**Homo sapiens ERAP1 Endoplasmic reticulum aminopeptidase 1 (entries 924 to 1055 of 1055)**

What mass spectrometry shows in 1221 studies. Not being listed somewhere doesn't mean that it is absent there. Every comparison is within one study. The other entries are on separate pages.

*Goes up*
• culture medium of human kidney PDGFRβ+ mesenchymal cells | TGF-β1 (48 h) vs untreated | 1.3-fold (n=3)
• immortalized human KM155C25 skeletal muscle satellite cells | differentiation day 3 (72 h) vs proliferating myoblasts (day -1) | 1.3-fold (n=3)
• immortalized human KM155C25 skeletal muscle satellite cells | differentiation day 4 (96 h) vs proliferating myoblasts (day -1) | 1.6-fold (n=3)
• human LNCaP cells | compound T (48 h) vs DMSO | 2-fold (n=3)
• human LUHMES cells differentiated towards neurons in culture | day 15 of differentiation vs day 0, wild type | 3.3-fold (n=3)
• monocyte-derived myeloid cells from healthy human blood donors vs monocytes from healthy human blood donors | M1 macrophages vs monocytes | 1.9-fold (n=3)
• human MCF-7 breast cancer cells FACS-sorted from 3D spheroids | co-culture with neural progenitor cells vs spheroids alone | 1.7-fold (n=4)
• human MCF7 breast cancer cells | tamoxifen-resistant (TAMR) vs parental, both serum-starved and unstimulated | 1.6-fold (n=3)
• human MCF7 breast cancer cells | tamoxifen-resistant (TAMR) cells with 4-hydroxytamoxifen vs parental cells in normal medium | 1.6-fold (n=3)
• human MDA-MB-231 breast cancer cells vs human MCF-10A breast epithelial cells | MDA-MB-231 triple-negative breast cancer cells vs non-tumorigenic MCF-10A cells | 2.1-fold (n=9)
• human MDA-MB-231 triple-negative breast cancer cells | radioresistant vs parental (radiosensitive) | 2.2-fold (n=3)
• conditioned medium of immortalized Duchenne muscular dystrophy human myotubes | TGFb1 (20 ng/ml, 5 h) vs untreated, both with control siRNA | 1.8-fold (n=3)
• conditioned medium of immortalized Duchenne muscular dystrophy human myotubes | TGFb1 (20 ng/ml, 5 h) vs untreated, both with SETDB1 knockdown | 2-fold (n=3)
• human NCI-H1944 lung adenocarcinoma cells | IFN-γ (24 h) vs no IFN-γ, both with negative control siRNA | 1.4-fold (n=3)
• human NCI-H1944 lung adenocarcinoma cells | IFN-γ (48 h) vs no IFN-γ, both with negative control siRNA | 1.5-fold (n=3)
• human NCI-H1944 lung adenocarcinoma cells | IFN-γ (24 h) vs no IFN-γ, both with PTP4A1 siRNA | 1.4-fold (n=3)
• human NCI-H1944 lung adenocarcinoma cells | IFN-γ (48 h) vs no IFN-γ, both with PTP4A1 siRNA | 1.6-fold (n=3)
• human pancreatic ductal adenocarcinoma cells | sotorasib (5 days) vs DMSO | 1.7-fold (n=3)
• pancreatic cells differentiated in vitro from human embryonic stem cell line HUES8 | day 59 duct-like organoids vs day 13 pancreatic progenitors | 2.6-fold (n=3)
• human PaTu-8902 pancreatic cancer cells | 500 nM brequinar (7 days) vs DMSO | 1.9-fold (n=3)
• human PaTu-8902 pancreatic cancer cells | 5 uM brequinar (7 days) vs DMSO | 2.5-fold (n=3)
• human PC-3 prostate cancer cells | long-term zinc treatment vs untreated | 1.8-fold (n=3)
• conditioned medium of placenta-derived mesenchymal stromal cells from human donors | IL-1β priming vs unprimed | 1.8-fold (n=3)
• laser-microdissected cells from formalin-fixed prostate tissue of a patient with signet ring cell carcinoma | signet ring carcinoma cells vs non-cancerous epithelial cells | 3.3-fold (n=3)
• human ReNcell neural stem cells differentiated into neurons | day 8 vs day 0 of neuronal induction, 2D culture | 1.4-fold (n=2)
• human ReNcell neural stem cells differentiated into neurons | day 18 vs day 0 of neuronal induction, 2D culture | 1.4-fold (n=2)
• human ReNcell neural stem cells differentiated into neurons | day 8 vs day 0 of neuronal induction, 3D culture | 1.4-fold (n=2)
• human ReNcell neural stem cells differentiated into neurons | day 18 vs day 0 of neuronal induction, 3D culture | 1.3-fold (n=2)
• human SH-SY5Y neuroblastoma cells | differentiated vs undifferentiated, wild type | 1.7-fold (n=3)
• human SH-SY5Y neuroblastoma cells | retinoic acid then retinoic acid plus TPA in 10% FBS for 6 days vs undifferentiated | 1.6-fold (n=3)
• human SH-SY5Y neuroblastoma cells | differentiation for 10 days vs undifferentiated, wild type | 1.7-fold (n=3)
• full-thickness skin biopsies from leg wounds of healthy older adults | 2 days after wounding vs 1 day after wounding | 1.5-fold (n=14)
• full-thickness skin biopsies from leg wounds of healthy older adults | 7 days after wounding vs 1 day after wounding | 1.4-fold (n=14)
• human SNU-C5 colorectal cancer cells | IFNγ priming vs no priming, both infected with EPEC-0 for 2 h | 1.8-fold (n=2)
• human SNU-C5 colorectal cancer cells | IFNγ priming vs no priming, both infected with EPEC-1 for 2 h | 2-fold (n=2)
• patient-derived SU-DIPGXIII diffuse midline glioma cells | FB23-2 (8 µM, 24 h) vs DMSO | 2.4-fold (n=3)
• laser-microdissected grey matter of temporal cortex from human post-mortem brain | semantic dementia vs non-demented controls | 1.8-fold (n=22)
• human THP-1 cells | Semliki Forest virus infection vs mock | 1.6-fold (n=4)
• PMA-differentiated human THP-1 macrophages | MVA infection (12 h) vs mock-infected (12 h) | 1.3-fold (n=2)
• PMA-differentiated human THP-1 macrophages | MVA infection with cytosine arabinoside (12 h) vs mock-infected (12 h) | 1.3-fold (n=2)
• PMA-differentiated human THP-1 macrophages vs human THP-1 cells | PMA-differentiated M0 macrophages vs undifferentiated THP-1 monocytes | 2-fold (n=3)
• trophoblast organoids derived from human trophoblast stem cells | BAP1 overexpression vs control | 1.8-fold (n=3)
• human U251 glioblastoma cells under continuous temozolomide treatment | temozolomide for 21 days vs untreated | 1.7-fold (n=5)
• human U-2 OS osteosarcoma cells | IFN-γ (24 h) vs untreated control at 24 h | 2.6-fold (n=3)
• human U937 promonocytic cells | DON vs untreated | 1.4-fold (n=3)
• human U937 promonocytic cells | DON plus prostratin vs untreated | 1.5-fold (n=3)
• tissue-engineered human veins | reconditioning with whole blood vs decellularized | 1.5-fold (n=15)
• human WERI-RB1 retinoblastoma cells | etoposide-resistant WERI-ETOR vs parental WERI-RB1 | 1.5-fold (n=5)
• secreted proteins in culture medium of human WI-26 fibroblasts | GRASP55 knockout vs wild type | 1.6-fold (n=4)

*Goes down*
• human 22Rv1 prostate cancer cells vs human RWPE-1 benign prostate epithelial cells | 22Rv1 prostate cancer cells vs benign RWPE-1 cells, both in MEM | 3.5-fold (n=3)
• albumin-depleted amniotic fluid from pregnant women | about 31-33 weeks vs about 20 weeks of gestation | 1.4-fold (n=7)
• serum from human adults depleted of abundant proteins | 4 months after COVID-19 vs acute phase | 1.6-fold (n=16)
• surgically resected breast tissue from patients with triple-negative breast cancer | triple-negative breast tumor vs matched adjacent non-tumor tissue | 1.7-fold (n=9)
• human BT-474 breast cancer cells | trastuzumab-resistant vs parental | 2.4-fold
• human neural stem cells differentiated in culture for 14 days vs human neural stem cells in culture | 14 days of differentiation (PBS) vs undifferentiated | 1.5-fold (n=3)
• laser-microdissected epithelial cells from human fallopian tube lesions and high-grade serous carcinoma | invasive carcinoma vs FOXJ1-negative epithelium | 2.3-fold (n=6)
• human foreskin fibroblasts (HFF) | 1 uM niclosamide vs DMSO | 2.9-fold (n=3, technical repeats)
• patient-derived GNS166 glioma stem cells cultured as adherent neural stem cell cultures | 5 µM FRB56 vs untreated | 1.5-fold (n=4)
• human HEK293 cells | COX6B1 knockout vs wild type | 1.5-fold (n=3)
• hepatic progenitor cells (day 9 of differentiation) derived from human embryonic stem cells | HNF4A DNA-binding domain deletion vs wild type, at day 9 | 1.5-fold (n=4)
• hepatic progenitor cells (day 9 of differentiation) derived from human embryonic stem cells | HNF4A SUMO consensus motif mutant (K365R, D367A) vs wild type, at day 9 | 1.8-fold (n=4)
• immature hepatocytes (day 16 of differentiation) derived from human embryonic stem cells | HNF4A DNA-binding domain deletion vs wild type, at day 16 | 2.9-fold (n=4)
• human HepG2 cells | PRMT6 knockout vs none, both in JMJD5 knockout cells | 1.7-fold (n=3)
• secretome (conditioned medium) of human Huh-7 cells | 5 uM alpha-amanitin (24 h) vs DMSO control | 1.6-fold (n=2)
• human induced pluripotent stem cells 201B7 vs human dermal fibroblasts HDF1388 in culture | iPSC 201B7 vs parental dermal fibroblasts | 2.8-fold (n=3)
• human Ff-I01 iPSCs differentiated into hepatocyte-like cells in 2D culture | day 7 of differentiation vs day 0 iPSCs | 1.4-fold (n=3)
• human Ff-I01 iPSCs differentiated into hepatocyte-like cells in 2D culture | day 9 of differentiation vs day 0 iPSCs | 1.4-fold (n=3)
• human LNCaP prostate cancer cells vs human RWPE-1 benign prostate epithelial cells | LNCaP prostate cancer cells vs benign RWPE-1 cells, both in MEM | 3.8-fold (n=3)
• human MCF7 breast cancer cells | long-term estrogen-deprived (LTED) vs parental, both serum-starved and unstimulated | 2.3-fold (n=3)
• human MCF7 breast cancer cells | long-term estrogen-deprived (LTED) cells in their own estrogen-free medium vs parental cells in normal medium | 2.3-fold (n=3)
• human MCF7 breast cancer cells | long-term estrogen deprivation vs parental regular medium | 2-fold (n=3)
• human MDA-MB-435 cells | CPYPP (10 µM, 24 h) vs untreated | 2.5-fold (n=2)
• WHO grade I meningioma tumour tissue from patients | formalin-fixed paraffin-embedded vs fresh frozen preservation | 1.6-fold (n=8)
• conditioned medium of human MIA PaCa-2 cells | MMP15 siRNA vs control siRNA | 1.7-fold (n=3)
• human PC3 prostate cancer cells vs human RWPE-1 benign prostate epithelial cells | PC3 prostate cancer cells vs benign RWPE-1 cells, both in MEM | 1.7-fold (n=3)
• human RD embryonal rhabdomyosarcoma cells | STAU1 knockdown vs control | 2.1-fold (n=3)
• human RPTEC/TERT1 renal proximal tubular epithelial cells | FLCN knockout vs FLCN wild-type | 2.2-fold (n=3)
• in vitro differentiated human SGBS adipocytes | 10 µM TBBPA vs DMSO (4 days) | 1.6-fold (n=4)
• in vitro differentiated human SGBS adipocytes | 10 µM TBBPA vs DMSO (8 days) | 3-fold (n=4)
• sonicate fluid from arthroplasty components removed at revision surgery from people | periprosthetic joint infection vs non-infectious arthroplasty failure | 1.8-fold (n=24)
• in vitro stimulated primary human T cells | chronic vs acute stimulation at day 6 | 1.5-fold (n=3)
• culture supernatant of human THP-1 cells | TNF plus cycloheximide (24 h) vs before treatment | 4.5-fold (n=4)
• human THP-1 macrophages | OPE mixture 1:20,000 vs vehicle | 1.5-fold (n=3)

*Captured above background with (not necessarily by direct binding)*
• pull-downs with NeutrAvidin beads from lysates of human bone marrow stromal cells | sHA1 pull-down vs biotin alone | quantified only in sHA1 (n=5)
• pull-downs with NeutrAvidin beads from lysates of human bone marrow stromal cells | ppsHA pull-down vs biotin alone | quantified only in ppsHA (n=5)
• anti-FLAG pull-downs from human BT-12 atypical teratoid rhabdoid tumor cells | 3xFLAG-AMBRA1 pull-down vs 3xFLAG alone | 2.7-fold (n=5)
• neutravidin pull-downs of clicked probe-labeled proteins from human epithelial cancer cells | x-alk-IAA probe with UV vs without UV | quantified only in x-alk-IAA UV (n=4)
• neutravidin pull-downs of clicked probe-labeled proteins from human epithelial cancer cells | x-alk-TA probe with UV vs without UV | quantified only in x-alk-TA UV (n=4)
• anti-FLAG pull-downs from human HaCaT keratinocytes expressing FLAG-tagged dengue virus envelope protein | E273T envelope pull-down vs control pull-down | 5.2-fold (n=3)
• anti-HA pull-downs from human HT29 colorectal cancer cells with doxycycline-induced transgene | POU5F1B-HA pull-down vs GFP control | 2.3-fold (n=3)
• primary human M2 macrophages differentiated from monocytes with M-CSF, probe pull-downs | pac-17-HDHA probe with UV vs without UV | 13-fold (n=3)
• anti-FLAG pull-downs from human MDA-MB-231 cells | Flag-UBL3 pull-down vs Flag empty vector | 11-fold (n=3)
• anti-FLAG pull-downs from human MDA-MB-231 cells | Flag-UBL3 pull-down vs Flag-UBL3 C113/114A mutant pull-down | 7.9-fold (n=3)
• streptavidin pull-downs from human MDA-MB-468 cells | LOX-BioID pull-down vs control pull-down | 3.4-fold (n=3)
• KMT2A-rearranged B-cell precursor acute lymphoblastic leukemia patient-derived xenograft cells isolated from spleens of NSG mice | surface biotinylation pull-down vs non-biotinylated control | 7.6-fold (n=11)
• anti-HSP27 immunoprecipitations from human PNT1A non-malignant prostate epithelial cells | HSP27 immunoprecipitation vs beads-only control | 2.3-fold (n=3)
• streptavidin pull-downs from human RCC4 clear cell renal carcinoma cells expressing TurboID fusions | HILPDA-TurboID pull-down vs NES-TurboID pull-down | 3.6-fold (n=2)
• streptavidin-type (NeutrAvidin) enrichment of probe-labelled proteins from human SJSA-1 cells | OB-b3 probe vs parent compound OB-b alone | quantified only in probe (n=4)
• streptavidin pull-downs of biotin-phenol-labeled proteins from human UW228 medulloblastoma cells expressing FRS2 fusions | FRS2-APEX2 pull-down vs FRS2-mNeonGreen no-APEX control, in serum-free medium | 2-fold (n=3)

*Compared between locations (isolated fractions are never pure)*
• Homo sapiens | embryonal carcinoma cells vs foreskin fibroblasts | quantified only in Fibroblasts (n=3)
• Homo sapiens extracellular vesicles | adipocyte-fraction EVs vs stromal vascular fraction EVs | 9.2-fold higher (n=11)
• archival FFPE triple-negative breast cancer tissue, laser-microdissected cellular neighborhoods | immune-enriched vs tumor-enriched cellular neighborhood | 1.9-fold higher (n=4)
• Homo sapiens CD4+ T cells | membrane/organelle fraction vs cytosol, resting cells | 2.2-fold higher (n=3)
• Homo sapiens | CD8+ T cells vs B cells | 2.4-fold higher (n=4)
• cortical brain tissue of healthy adult humans | isolated cerebral vessels vs bulk cortical tissue | 3.6-fold higher (n=4)
• conditioned medium of human DiFi colorectal cancer cells | exomeres vs extracellular vesicle pellet, 3D culture | 14-fold higher (n=3)
• conditioned medium of human DiFi colorectal cancer cells | supermeres vs extracellular vesicle pellet, 3D culture | 14-fold higher (n=3)
• laser-capture microdissected formalin-fixed lung tissue from humans | fibroblastic foci vs IPF alveoli | 1.7-fold lower (n=12)
• Homo sapiens | fibroblasts vs iPSCs | 4.4-fold higher (n=3)
• Homo sapiens HBMEC/ciB cells | plasma membrane vs crude membrane in HBMEC/ciB cells | 1.5-fold lower (n=3)
• Homo sapiens plasma membrane | HBMEC/ciB vs hCMEC/D3 plasma membrane | 1.8-fold lower (n=3)
• Homo sapiens hCMEC/D3 cells | plasma membrane vs crude membrane in hCMEC/D3 cells | 1.7-fold lower (n=3)
• Homo sapiens HEK293F cells | nuclear fraction vs cytoplasmic fraction | quantified only in cytoplasm input (n=4)
• Homo sapiens | HepG2 cells vs PH5CH hepatocytes | 3.5-fold higher (n=3)
• Homo sapiens | HLE cells vs PH5CH hepatocytes | 4.9-fold higher (n=3)
• Homo sapiens | HT-29 cells vs iPSCs | 1.4-fold higher (n=3)
• Homo sapiens | Huh-7 Lunet hepatoma cells vs HEK293 cells | quantified only in Huh-7 Lunet (n=4)
• Homo sapiens | HUVECs vs iPSCs | 5.2-fold higher (n=3)
• Homo sapiens | KURAMOCHI vs OVSAHO cells | 3.1-fold lower (n=6)
• Homo sapiens | KURAMOCHI vs NIHOVCAR3 cells | 1.9-fold lower (n=6)
• Homo sapiens | KURAMOCHI vs CAOV3 cells | 2.1-fold lower (n=6)
• sorted cells of the IDH1-mutant astrocytoma-derived line LGG275 after growth factor withdrawal | CD44-negative GLAST-negative oligodendrocyte-like cells vs CD44-positive GLAST-positive astrocyte-like cells | 1.7-fold lower (n=3)
• extracellular vesicles from human MDA-MB-231 breast cancer cells | MoVes vs small EVs | 27-fold higher (n=3)
• human neural stem cells | nucleus vs whole cell input | 3.8-fold lower (n=4)
• human neural stem cells | nucleus vs cytosol | 3.9-fold lower (n=4)
• Homo sapiens | hSYN1::dTomato+ neurons vs SOX2::EGFP+ progenitors at day 40 | 1.5-fold lower (n=3)
• Homo sapiens | hSYN1::dTomato+ neurons vs SOX2::EGFP+ progenitors at day 60 | 1.9-fold lower (n=3)
• Homo sapiens | hSYN1::dTomato+ neurons vs SOX2::EGFP+ progenitors at day 90 | 1.9-fold lower (n=3)
• Homo sapiens | hSYN1::dTomato+ neurons vs SOX2::EGFP+ progenitors at day 120 | 1.5-fold lower (n=3)
• Homo sapiens | RKO cells vs iPSCs | 2.1-fold higher (n=3)
• Homo sapiens | SCC-25 cells vs HSC-6 cells | 3.3-fold higher (n=3)
• Homo sapiens trophectoderm stem cells | extracellular vesicles vs whole cell lysate | 2-fold lower (n=6)